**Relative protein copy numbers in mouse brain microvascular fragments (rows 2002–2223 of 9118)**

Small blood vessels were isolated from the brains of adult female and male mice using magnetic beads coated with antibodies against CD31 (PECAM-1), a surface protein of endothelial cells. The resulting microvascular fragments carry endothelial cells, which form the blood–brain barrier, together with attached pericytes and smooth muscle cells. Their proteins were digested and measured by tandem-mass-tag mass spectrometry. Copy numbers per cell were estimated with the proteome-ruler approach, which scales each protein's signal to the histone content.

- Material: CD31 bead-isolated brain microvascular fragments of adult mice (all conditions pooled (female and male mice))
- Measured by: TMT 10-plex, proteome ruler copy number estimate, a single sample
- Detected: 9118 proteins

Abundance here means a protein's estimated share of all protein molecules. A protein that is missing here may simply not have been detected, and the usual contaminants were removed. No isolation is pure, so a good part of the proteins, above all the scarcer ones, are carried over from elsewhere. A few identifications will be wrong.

gene	name	amount (ppm)	usual location
Ephx2	Bifunctional epoxide hydrolase 2	58	cytoplasm and peroxisome
Tes	testin LIM domain protein	57	
Slc44a2	Choline transporter-like protein 2	57	cell membrane and mitochondrion
Scly	selenocysteine lyase	57	
Gfm1	Elongation factor G, mitochondrial	57	mitochondrion
Dcaf7	DDB1- and CUL4-associated factor 7	57	cytoplasm and nucleus
Osbpl9	oxysterol binding protein-like 9	57	
Cox15	Heme A synthase COX15	57	mitochondrion
Pfkp	phosphofructokinase, platelet	57	
Uba3	NEDD8-activating enzyme E1 catalytic subunit	57	
RtcA	RNA 3'-terminal phosphate cyclase	57	nucleus and nucleoplasm
Rpl23	Large ribosomal subunit protein uL14	57	cytoplasm
Grpel1	GrpE protein homolog 1, mitochondrial	57	mitochondrion
H1-3	Histone H1.3	57	nucleus and chromosome
Arpc1a	Actin-related protein 2/3 complex subunit 1A	57	cytoplasm and cytoskeleton
Pex11b	peroxisomal biogenesis factor 11 beta	57	
Dnajc9	DnaJ homolog subfamily C member 9	57	nucleus and cytoplasm
Map1lc3b	Microtubule-associated protein 1 light chain 3 beta	57	cytoplasmic vesicle and autophagosome membrane
Adprh	ADP-ribosylhydrolase ARH1	56	
Oxsm	3-oxoacyl-[acyl-carrier-protein] synthase, mitochondrial	56	mitochondrion
Vsir	V-type immunoglobulin domain-containing suppressor of T-cell activation	56	cell membrane
Rad23b	UV excision repair protein RAD23 homolog B	56	nucleus and cytoplasm
Yme1l1	ATP-dependent zinc metalloprotease YME1L1	56	mitochondrion
Cd48	CD48 antigen	56	cell membrane and membrane raft
Uaca	uveal autoantigen with coiled-coil domains and ankyrin repeats	56	
Cox6c	Cytochrome c oxidase subunit 6C	56	mitochondrion
Tbl1x	F-box-like/WD repeat-containing protein TBL1X	56	nucleus
Impdh1	Inosine-5'-monophosphate dehydrogenase 1	56	cytoplasm and nucleus
Thop1	thimet oligopeptidase 1	56	
Plaa	Phospholipase A-2-activating protein	56	nucleus and cytoplasm
Tmem165	Putative divalent cation/proton antiporter TMEM165	56	Golgi
Pip4k2c	Phosphatidylinositol 5-phosphate 4-kinase type-2 gamma	56	endoplasmic reticulum and cytoplasm
Hccs	Holocytochrome c-type synthase	56	mitochondrion and membrane
Ppil1	Peptidyl-prolyl cis-trans isomerase-like 1	56	nucleus
Cwf19l1	CWF19-like protein 1	56	
S100a16	Protein S100-A16	56	nucleus and nucleolus
Spag9	C-Jun-amino-terminal kinase-interacting protein 4	56	cytoplasm and perinuclear region
Ilkap	Integrin-linked kinase-associated serine/threonine phosphatase 2C	56	cytoplasm
Cops7a	COP9 signalosome complex subunit 7a	56	cytoplasm and nucleus
Mgst3	Glutathione S-transferase 3, mitochondrial	56	mitochondrion
Mri1	Methylthioribose-1-phosphate isomerase	56	cytoplasm and nucleus
Tm9sf2	Transmembrane 9 superfamily member 2	56	endosome membrane and Golgi
Amacr	Alpha-methylacyl-CoA racemase	56	peroxisome and mitochondrion
Map2k6	Dual specificity mitogen-activated protein kinase kinase 6	55	nucleus and cytoplasm
Rfk	Riboflavin kinase	55	cytoplasm
Umps	Uridine 5'-monophosphate synthase	55	
Rab2b	Ras-related protein Rab-2B	55	cell membrane and endoplasmic reticulum
Foxc1	Forkhead box protein C1	55	nucleus
Nsdhl	Sterol-4-alpha-carboxylate 3-dehydrogenase, decarboxylating	55	endoplasmic reticulum and lipid droplet
Prps1l1	phosphoribosyl pyrophosphate synthetase 1-like 1	55	
Pecam1	Platelet endothelial cell adhesion molecule	55	cell membrane and membrane raft
Nap1l1	nucleosome assembly protein 1-like 1	55	
Stx12	Syntaxin-12	55	endosome membrane and Golgi
Mettl7a1	methyltransferase like 7A1	55	
Sec23ip	Sec23 interacting protein	55	
Gda	Guanine deaminase	55	
Nipsnap1	Protein NipSnap homolog 1	54	mitochondrion
Actbl2	Beta-actin-like protein 2	54	cytoplasm and cytoskeleton
Fbxo2	F-box only protein 2	54	cytoplasm and microsome membrane
Aamdc	Mth938 domain-containing protein	54	cytoplasm
Ifi35	Interferon-induced 35 kDa protein homolog	54	cytoplasm and nucleus
Exoc2	Exocyst complex component 2	54	midbody and midbody ring
Acbd3	acyl-Coenzyme A binding domain containing 3	54	
Ppil2	RING-type E3 ubiquitin-protein ligase PPIL2	54	nucleus
Fto	Alpha-ketoglutarate-dependent dioxygenase FTO	54	nucleus and cytoplasm
Romo1	Reactive oxygen species modulator 1	54	mitochondrion
Cryzl1	crystallin, zeta (quinone reductase)-like 1	54	
Them4	Acyl-coenzyme A thioesterase THEM4	54	cell membrane and cell projection
Cog3	component of oligomeric golgi complex 3	54	
Bpnt2	Golgi-resident adenosine 3',5'-bisphosphate 3'-phosphatase	54	Golgi
Ndufb4	NADH dehydrogenase [ubiquinone] 1 beta subcomplex subunit 4	54	mitochondrion
Slc25a11	Mitochondrial 2-oxoglutarate/malate carrier protein	54	mitochondrion
Stx6	Syntaxin-6	54	Golgi and recycling endosome membrane
Rab31	Ras-related protein Rab-31	54	early endosome and Golgi
Rragc	Ras-related GTP-binding protein C	54	cytoplasm and nucleus
Scn1b	Sodium channel regulatory subunit beta-1	54	cell membrane and perikaryon
Dctn6	dynactin 6	54	
Prpf6	Pre-mRNA-processing factor 6	54	nucleus and nucleoplasm
Mfsd10	Major facilitator superfamily domain-containing protein 10	54	nucleus and cell membrane
Tapt1	Transmembrane anterior posterior transformation protein 1	54	cytoplasm and cytoskeleton
Tpmt	thiopurine methyltransferase	54	
Ppp1ca	Serine/threonine-protein phosphatase PP1-alpha catalytic subunit	54	cytoplasm and nucleus
Mob4	MOB-like protein phocein	53	cytoplasm and perinuclear region
Vcam1	vascular cell adhesion molecule 1	53	
Ormdl3	ORM1-like protein 3	53	endoplasmic reticulum
Fus	fused in sarcoma	53	
Ano6	anoctamin 6	53	
Timm21	Mitochondrial import inner membrane translocase subunit Tim21	53	mitochondrion
Aarsd1	Alanyl-tRNA editing protein Aarsd1	53	cytoplasm
Smarca5	SWI/SNF-related matrix-associated actin-dependent regulator of chromatin subfamily A member 5	53	nucleus and chromosome
Vat1l	Synaptic vesicle membrane protein VAT-1 homolog-like	53	
Adipoq	Adiponectin	53	secreted
Vamp4	vesicle-associated membrane protein 4	53	
Ptgds	Prostaglandin-H2 D-isomerase	53	rough endoplasmic reticulum and nucleus
Vasp	Vasodilator-stimulated phosphoprotein	53	cytoplasm and cytoskeleton
Snx9	Sorting nexin-9	53	cytoplasmic vesicle membrane and cell membrane
Qars1	Glutamine--tRNA ligase	53	cytoplasm and cytosol
Ptrh2	Peptidyl-tRNA hydrolase 2, mitochondrial	53	mitochondrion
Tanc2	Protein TANC2	52	cell projection and dendritic spine
Picalm	Phosphatidylinositol-binding clathrin assembly protein	52	cell membrane and membrane
Rac2	Ras-related C3 botulinum toxin substrate 2	52	cytoplasm and membrane
Prpf40a	Pre-mRNA-processing factor 40 homolog A	52	nucleus
Eif3m	Eukaryotic translation initiation factor 3 subunit M	52	cytoplasm
Pepd	Xaa-Pro dipeptidase	52	
Ccdc90b	Coiled-coil domain-containing protein 90B, mitochondrial	52	mitochondrion
Slfn5	Schlafen family member 5	52	
Supt16	SPT16, facilitates chromatin remodeling subunit	52	
Rabgef1	Rab5 GDP/GTP exchange factor	52	cytoplasm and early endosome
Itga6	Integrin alpha-6	52	cell membrane
Ube2d2a	ubiquitin-conjugating enzyme E2D 2A	52	
Cryzl2	Quinone oxidoreductase-like protein 2	52	
Acsl3	Fatty acid CoA ligase Acsl3	52	mitochondrion and peroxisome
Hpgds	Hematopoietic prostaglandin D synthase	52	cytoplasm
Csad	Cysteine sulfinic acid decarboxylase	52	
Asb6	Ankyrin repeat and SOCS box protein 6	52	cytoplasm
FAM120A	Constitutive coactivator of PPAR-gamma-like protein 1	52	cytoplasm and cell membrane
Hsph1	Heat shock protein 105 kDa	52	cytoplasm and nucleus
Tubb2b	Tubulin beta-2B chain	51	cytoplasm and cytoskeleton
Cox6b1	Cytochrome c oxidase subunit 6B1	51	mitochondrion
Rab27a	Ras-related protein Rab-27A	51	membrane and melanosome
Nek7	Serine/threonine-protein kinase Nek7	51	nucleus and cytoplasm
Ube2w	ubiquitin-conjugating enzyme E2W (putative)	51	
Akr1b10	aldo-keto reductase family 1, member B10 (aldose reductase)	51	
Myef2	myelin basic protein expression factor 2, repressor	51	
Tns2	tensin 2	51	
Camk2d	calcium/calmodulin-dependent protein kinase II, delta	51	
Ppp1r12c	Protein phosphatase 1 regulatory subunit 12C	51	cytoplasm and cytoskeleton
Lasp1	LIM and SH3 protein 1	51	
Stx8	Syntaxin-8	51	membrane
S100a4	S100 calcium binding protein A4	51	
Vps8	Vacuolar protein sorting-associated protein 8 homolog	51	
Abracl	ABRA C-terminal like	51	
Puf60	Poly(U)-binding-splicing factor PUF60	51	nucleus
Srsf4	serine and arginine-rich splicing factor 4	51	
Rbx1	ring-box 1	51	
Slc7a1	High affinity cationic amino acid transporter 1	51	cell membrane
Rap2c	Ras-related protein Rap-2c	51	cytoplasm and recycling endosome membrane
Bpgm	Bisphosphoglycerate mutase	51	
Fbxo6	F-box only protein 6	51	cytoplasm
Acsbg1	Long-chain-fatty-acid--CoA ligase ACSBG1	51	cytoplasm and cytoplasmic vesicle
Selplg	selectin, platelet (p-selectin) ligand	51	
Mtx2	Metaxin-2	50	mitochondrion
Echdc1	Ethylmalonyl-CoA decarboxylase	50	cytoplasm and cytosol
Prune1	Exopolyphosphatase PRUNE1	50	cytoplasm and nucleus
Tars1	Threonine--tRNA ligase 1, cytoplasmic	50	cytoplasm
Exosc7	Exosome complex exonuclease RRP42	50	nucleus and nucleolus
Stx18	Syntaxin-18	50	endoplasmic reticulum and Golgi
Tex264	Testis-expressed protein 264 homolog	50	endoplasmic reticulum and cytoplasmic vesicle
Abhd3	Phospholipase ABHD3	50	membrane
Osbpl1a	Oxysterol-binding protein-related protein 1	50	late endosome
Lsm14a	Protein LSM14 homolog A	50	cytoplasm and p-body
Tgfb1	Transforming growth factor beta-1 proprotein	50	secreted and extracellular space
Srp14	Signal recognition particle 14 kDa protein	50	cytoplasm
Cdk5	cyclin-dependent kinase 5	50	
Hexim1	Protein HEXIM1	50	nucleus and cytoplasm
Rigi	Antiviral innate immune response receptor RIG-I	50	cytoplasm and cell projection
Vtn	Vitronectin	50	secreted and extracellular space
Plekhf2	Pleckstrin homology domain-containing family F member 2	50	early endosome membrane and endoplasmic reticulum
Mrps21	mitochondrial ribosomal protein S21	50	
Aqp11	aquaporin 11	50	
Srp72	signal recognition particle 72	50	
Srp68	Signal recognition particle subunit SRP68	50	cytoplasm and nucleus
Sarnp	SAP domain-containing ribonucleoprotein	50	nucleus
Prkaa1	protein kinase, AMP-activated, alpha 1 catalytic subunit	49	
Crym	Ketimine reductase mu-crystallin	49	cytoplasm
Abce1	ATP-binding cassette sub-family E member 1	49	cytoplasm and mitochondrion
Hdac2	histone deacetylase 2	49	
Phyhd1	Phytanoyl-CoA dioxygenase domain-containing protein 1	49	
Bag2	BAG family molecular chaperone regulator 2	49	
Msrb3	methionine sulfoxide reductase B3	49	
Camk1	Calcium/calmodulin-dependent protein kinase type 1	49	cytoplasm and nucleus
Nfs1	Cysteine desulfurase	49	mitochondrion
Oxsr1	Serine/threonine-protein kinase OSR1	49	cytoplasm
Chmp2b	Charged multivesicular body protein 2b	49	cytoplasm and cytosol
Chchd3	coiled-coil-helix-coiled-coil-helix domain containing 3	49	
Vti1b	vesicle transport through interaction with t-SNAREs 1B	49	
Cbr4	3-oxoacyl-[acyl-carrier-protein] reductase	49	mitochondrion
Nub1	NEDD8 ultimate buster 1	49	nucleus
Vps45	Vacuolar protein sorting-associated protein 45	49	Golgi and endosome membrane
Glyr1	glyoxylate reductase 1 homolog (Arabidopsis)	49	
Upf1	Regulator of nonsense transcripts 1	49	cytoplasm and p-body
Thrap3	Thyroid hormone receptor-associated protein 3	49	nucleus and nucleoplasm
Gucy1a1	Guanylate cyclase soluble subunit alpha-1	49	cytoplasm
Mindy1	Ubiquitin carboxyl-terminal hydrolase MINDY-1	49	
Cdc5l	Cell division cycle 5-like protein	49	nucleus and cytoplasm
Nt5c3a	Cytosolic 5'-nucleotidase 3A	49	cytoplasm
Syngr1	Synaptogyrin-1	49	cytoplasmic vesicle and secretory vesicle
Eftud2	116 kDa U5 small nuclear ribonucleoprotein component	49	nucleus
Rbm14	RNA-binding protein 14	49	nucleus and nucleolus
Selenot	Thioredoxin reductase-like selenoprotein T	49	endoplasmic reticulum
Acbd5	Acyl-CoA-binding domain-containing protein 5	48	peroxisome
Elmo2	Engulfment and cell motility protein 2	48	cytoplasm and cytosol
Rer1	Protein RER1	48	Golgi
Snx14	sorting nexin 14	48	
Gnai1	Guanine nucleotide-binding protein G(i) subunit alpha-1	48	nucleus and cytoplasm
Aldh5a1	Succinate-semialdehyde dehydrogenase, mitochondrial	48	mitochondrion
Celf1	CUGBP Elav-like family member 1	48	nucleus and cytoplasm
Igf1r	insulin-like growth factor I receptor	48	
Fam98b	Protein FAM98B	48	nucleus and cytoplasm
Prpsap2	Phosphoribosyl pyrophosphate synthase-associated protein 2	48	
Gusb	Beta-glucuronidase	48	lysosome and endoplasmic reticulum
Pithd1	PITH domain-containing protein 1	48	cytoplasm
Prkab1	5'-AMP-activated protein kinase subunit beta-1	48	
Fahd1	Oxaloacetate tautomerase FAHD1, mitochondrial	48	mitochondrion and cytoplasm
Acvrl1	Activin receptor type-1-like	48	cell membrane
Dnajc10	DnaJ homolog subfamily C member 10	48	endoplasmic reticulum
Exosc4	Exosome complex component RRP41	48	cytoplasm and nucleus
Cobll1	Cordon-bleu protein-like 1	48	
Ltc4s	Leukotriene C4 synthase	48	nucleus and endoplasmic reticulum
Shmt2	Serine hydroxymethyltransferase, mitochondrial	48	mitochondrion and cytoplasm
Mras	Ras-related protein M-Ras	48	cell membrane
Nkd1	Protein naked cuticle homolog 1	48	cell membrane and cytoplasm
Nat2	Arylamine N-acetyltransferase 2	48	cytoplasm
Pts	6-pyruvoyl tetrahydrobiopterin synthase	48	
Adam17	Disintegrin and metalloproteinase domain-containing protein 17	48	cell membrane and secreted
Cryba4	crystallin, beta A4	48	
Map3k3	Mitogen-activated protein kinase kinase kinase 3	48	
Mtmr9	Myotubularin-related protein 9	48	cytoplasm and cell projection
Poglut3	Protein O-glucosyltransferase 3	48	endoplasmic reticulum
Qki	KH domain-containing RNA-binding protein QKI	48	cytoplasm and nucleus
Dnajc11	DnaJ homolog subfamily C member 11	47	mitochondrion
Bmpr2	Bone morphogenetic protein receptor type-2	47	cell membrane